== Protein content of formalin-fixed paraffin-embedded human lung adenocarcinoma tissue [1-220 of 3524] ==

Archived lung adenocarcinoma specimens, fixed in formalin and embedded in paraffin for routine pathology, were deparaffinized, and their proteins were extracted and digested for label-free mass spectrometry. Adenocarcinoma is the glandular form of non-small cell lung cancer. The sections contain tumour cells together with surrounding stroma, immune cells and blood.

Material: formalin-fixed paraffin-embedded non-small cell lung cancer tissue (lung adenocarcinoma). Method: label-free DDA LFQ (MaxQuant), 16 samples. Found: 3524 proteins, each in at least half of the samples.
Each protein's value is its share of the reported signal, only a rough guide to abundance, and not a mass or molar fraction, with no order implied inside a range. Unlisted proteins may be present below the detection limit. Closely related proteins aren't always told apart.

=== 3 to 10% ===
Symbol	Description
ACTG1	Actin, cytoplasmic 2
ALB	Albumin
HBB	Hemoglobin subunit beta

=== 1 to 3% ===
Gene name	Description
FLNA	Filamin-A
H2BC11	Histone H2B type 1-J
H4C1	Histone H4
HBA1	Hemoglobin subunit alpha
KRT8	Keratin, type II cytoskeletal 8
MYH9	Myosin-9
VIM	Vimentin

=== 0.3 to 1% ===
Symbol	Protein
ACTN4	Alpha-actinin-4
AHNAK	Neuroblast differentiation-associated protein AHNAK
ALDOA	Fructose-bisphosphate aldolase A
ANXA2/ANXA2P2	Annexin A2
ANXA5	Annexin A5
APOA1	Apolipoprotein A-I
ATP5F1B	ATP synthase F(1) complex subunit beta, mitochondrial
C3	Complement C3
COL6A3	Collagen alpha-3(VI) chain
EEF1A1	Elongation factor 1-alpha 1
ENO1	Alpha-enolase
FN1	Fibronectin
GAPDH	Glyceraldehyde-3-phosphate dehydrogenase
H1-2	Histone H1.2
H2AC20/H2AC18	Histone H2A type 2-C
H3C15	Histone H3.2
HNRNPA2B1	Heterogeneous nuclear ribonucleoproteins A2/B1
HSP90AB1	Heat shock protein HSP 90-beta
HSP90B1	Endoplasmin
HSPA1B/HSPA1A	Heat shock 70 kDa protein 1B
HSPA5	Endoplasmic reticulum chaperone BiP
HSPA8	Heat shock cognate 71 kDa protein
IGHA1	Immunoglobulin heavy constant alpha 1
IGHG1	Immunoglobulin heavy constant gamma 1
IGKC	Immunoglobulin kappa constant
KRT18	Keratin, type I cytoskeletal 18
KRT19	Keratin, type I cytoskeletal 19
KRT7	Keratin, type II cytoskeletal 7
LDHA	L-lactate dehydrogenase A chain
LMNA	Prelamin-A/C
MSN	Moesin
P4HB	Protein disulfide-isomerase
PDIA3	Protein disulfide-isomerase A3
PGK1	Phosphoglycerate kinase 1
PKM	Pyruvate kinase PKM
PLEC	Plectin
PPIA	Peptidyl-prolyl cis-trans isomerase A
PRDX1	Peroxiredoxin-1
S100A6	Protein S100-A6
SERPINA1	Alpha-1-antitrypsin
TF	Serotransferrin
TKT	Transketolase
TLN1	Talin-1
TPI1	Triosephosphate isomerase
TUBA1B	Tubulin alpha-1B chain
TUBB4B	Tubulin beta-4B chain
YWHAZ	14-3-3 protein zeta/delta

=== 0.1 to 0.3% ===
Gene	Description
A2M	Alpha-2-macroglobulin
ACTC1/ACTA1	Actin, alpha cardiac muscle 1
ACTN1	Alpha-actinin-1
ALDH2	Aldehyde dehydrogenase, mitochondrial
ANXA1	Annexin A1
ANXA6	Annexin A6
APCS	Serum amyloid P-component
ATP5F1A	ATP synthase F(1) complex subunit alpha, mitochondrial
C4B	Complement C4-B
CA1	Carbonic anhydrase 1
CALM3/CALM2/CALM1	Calmodulin-3
CALR	Calreticulin
CANX	Calnexin
CAP1	Adenylyl cyclase-associated protein 1
CAPG	Macrophage-capping protein
CAT	Catalase
CFL1	Cofilin-1
CLTC	Clathrin heavy chain 1
COL1A1	Collagen alpha-1(I) chain
COL1A2	Collagen alpha-2(I) chain
COL6A1	Collagen alpha-1(VI) chain
COL6A2	Collagen alpha-2(VI) chain
CTSD	Cathepsin D
DPYSL2	Dihydropyrimidinase-related protein 2
DYNC1H1	Cytoplasmic dynein 1 heavy chain 1
EEF2	Elongation factor 2
EIF4A1	Eukaryotic initiation factor 4A-I
EZR	Ezrin
FASN	Fatty acid synthase
FGA	Fibrinogen alpha chain
FGB	Fibrinogen beta chain
FGG	Fibrinogen gamma chain
FLNB	Filamin-B
FTH1	Ferritin heavy chain
FTL	Ferritin light chain
GANAB	Neutral alpha-glucosidase AB
GDI2	Rab GDP dissociation inhibitor beta
GPI	Glucose-6-phosphate isomerase
GSN	Gelsolin
GSTP1	Glutathione S-transferase P
H3-7	Histone H3-7
HBD	Hemoglobin subunit delta
HNRNPA1/HNRNPA1L2/HNRNPA1L3	Heterogeneous nuclear ribonucleoprotein A1
HNRNPK	Heterogeneous nuclear ribonucleoprotein K
HNRNPM	Heterogeneous nuclear ribonucleoprotein M
HNRNPU	Heterogeneous nuclear ribonucleoprotein U
HP	Haptoglobin
HSP90AA1	Heat shock protein HSP 90-alpha
HSPA9	Stress-70 protein, mitochondrial
HSPB1	Heat shock protein beta-1
HSPD1	60 kDa heat shock protein, mitochondrial
HSPG2	Basement membrane-specific heparan sulfate proteoglycan core protein
IDH1	Isocitrate dehydrogenase [NADP] cytoplasmic
IGHM	Immunoglobulin heavy constant mu
IGLC2	Immunoglobulin lambda constant 2
IQGAP1	Ras GTPase-activating-like protein IQGAP1
KRT17	Keratin, type I cytoskeletal 17
LCP1	Plastin-2
LDHB	L-lactate dehydrogenase B chain
LGALS1	Galectin-1
LTF	Lactotransferrin
LUM	Lumican
MDH2	Malate dehydrogenase, mitochondrial
MVP	Major vault protein
MYH10	Myosin-10
MYH11	Myosin-11
MYL12A	Myosin regulatory light chain 12A
MYL6	Myosin light polypeptide 6
NCL	Nucleolin
NME2	Nucleoside diphosphate kinase B
NPM1	Nucleophosmin
PDIA4	Protein disulfide-isomerase A4
PDIA6	Protein disulfide-isomerase A6
PFN1	Profilin-1
PGAM1	Phosphoglycerate mutase 1
POSTN	Periostin
PPIB	Peptidyl-prolyl cis-trans isomerase B
PRDX2	Peroxiredoxin-2
PRKDC	DNA-dependent protein kinase catalytic subunit
RPN1	Dolichyl-diphosphooligosaccharide--protein glycosyltransferase subunit 1
RPS27A	Ubiquitin-ribosomal protein eS31 fusion protein
RPS3	Small ribosomal subunit protein uS3
RRBP1	Ribosome-binding protein 1
S100A11	Protein S100-A11
S100A8	Protein S100-A8
S100A9	Protein S100-A9
SERPINA3	Alpha-1-antichymotrypsin
SERPINB1	Leukocyte elastase inhibitor
SFPQ	Splicing factor, proline- and glutamine-rich
SPTAN1	Spectrin alpha chain, non-erythrocytic 1
SPTBN1	Spectrin beta chain, non-erythrocytic 1
TAGLN	Transgelin
TAGLN2	Transgelin-2
TALDO1	Transaldolase
TGM2	Protein-glutamine gamma-glutamyltransferase 2
TMSB4X	Thymosin beta-4
TPM1	Tropomyosin 1
TPM3	
TPM4	Tropomyosin alpha-4 chain
TUBB	Tubulin beta chain
UBA1	Ubiquitin-like modifier-activating enzyme 1
VCL	Vinculin
VCP	Transitional endoplasmic reticulum ATPase
YWHAE	14-3-3 protein epsilon

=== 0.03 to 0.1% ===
Symbol	Protein name
ACTR3	Actin-related protein 3
ADH1B	All-trans-retinol dehydrogenase [NAD(+)] ADH1B
AGR2	Anterior gradient protein 2 homolog
ALDH1A1	Aldehyde dehydrogenase 1A1
ANXA4	Annexin A4
BLVRB	Flavin reductase (NADPH)
CALD1	Caldesmon
CLIC1	Chloride intracellular channel protein 1
CLU	Clusterin
CNDP2	Cytosolic non-specific dipeptidase
CORO1A	Coronin-1A
CP	Ceruloplasmin
CSTB	Cystatin-B
DEFA3	Neutrophil defensin 3
DHX9	ATP-dependent RNA helicase A
EEF1G	Elongation factor 1-gamma
EMILIN1	EMILIN-1
H1-5	Histone H1.5
H2BC12L/H2BC12	Histone H2B type F-S
HADHA	Trifunctional enzyme subunit alpha, mitochondrial
HNRNPA3	Heterogeneous nuclear ribonucleoprotein A3
HNRNPC	Heterogeneous nuclear ribonucleoprotein C
HNRNPH1	Heterogeneous nuclear ribonucleoprotein H
HPX	Hemopexin
HSD17B4	Peroxisomal multifunctional enzyme type 2
LAP3	Cytosol aminopeptidase
LASP1	LIM and SH3 domain protein 1
LMNB1	Lamin-B1
LTA4H	Leukotriene A-4 hydrolase
NAMPT	Nicotinamide phosphoribosyltransferase
NONO	Non-POU domain-containing octamer-binding protein
ORM1	Alpha-1-acid glycoprotein 1
PCBP1	Poly(rC)-binding protein 1
PGD	6-phosphogluconate dehydrogenase, decarboxylating
PRDX6	Peroxiredoxin-6
PSAP	Prosaposin
RAN	GTP-binding nuclear protein Ran
RPL3	Large ribosomal subunit protein uL3
RPL4	Large ribosomal subunit protein uL4
RPL6	Large ribosomal subunit protein eL6
RPL7	Large ribosomal subunit protein uL30
RPLP0/RPLP0P6	Large ribosomal subunit protein uL10
RPS18	Small ribosomal subunit protein uS13
RPS3A	Small ribosomal subunit protein eS1
RPS4X	Small ribosomal subunit protein eS4, X isoform
RPSA	Small ribosomal subunit protein uS2
SELENBP1	Methanethiol oxidase
SERPINH1	Serpin H1
SLC25A6	ADP/ATP translocase 3
SOD2	Superoxide dismutase [Mn], mitochondrial
TUFM	Elongation factor Tu, mitochondrial
TXN	Thioredoxin
TYMP	Thymidine phosphorylase
VTN	Vitronectin
WARS1	Tryptophan--tRNA ligase, cytoplasmic
WDR1	WD repeat-containing protein 1
XRCC6	X-ray repair cross-complementing protein 6
YWHAB	14-3-3 protein beta/alpha
YWHAG	14-3-3 protein gamma

Blood proteins (albumin, haemoglobin chains, transferrin, immunoglobulins, complement C3) rank near the top, as expected for whole tissue sections that hold blood and plasma. Simple-epithelium keratins KRT8, KRT18, KRT19 and KRT7, the glandular-type keratins typical of adenocarcinoma, appear alongside stromal proteins such as vimentin, collagen VI and fibronectin.